acin1a, Apoptotic chromatin condensation inducer 1a in Danio rerio [A0A8M2BIJ9]

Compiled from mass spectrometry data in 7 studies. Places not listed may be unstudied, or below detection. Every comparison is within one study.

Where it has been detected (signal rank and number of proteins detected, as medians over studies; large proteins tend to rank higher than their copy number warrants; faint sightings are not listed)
* embryo | no. 1000 of 7700 (1 study)
* larval trunk | no. 1700 of 5700 (1 study)
* atrium | no. 1700 of 5300 (1 study)
* ventricle | no. 1800 of 5000 (1 study)
* liver | no. 2400 of 5200 (1 study)
* PAC2 cells | no. 2700 of 6400 (1 study)
* larva | no. 3100 of 6000 (1 study)
* sperm | no. 3100 of 4700 (1 study)